# VIT_05s0062g01180 (Importin N-terminal domain-containing protein), Vitis vinifera

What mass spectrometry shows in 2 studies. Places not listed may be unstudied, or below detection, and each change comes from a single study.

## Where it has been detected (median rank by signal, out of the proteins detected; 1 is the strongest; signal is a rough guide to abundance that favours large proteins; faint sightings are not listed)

berry skin	no. 540 of 940 (1 study)

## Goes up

berry mesocarp of Niagara Rosada grapevine | veraison vs pre-veraison | 2.7-fold (n=3)
berry mesocarp of Niagara Rosada grapevine | post-veraison vs pre-veraison | 2.7-fold (n=3)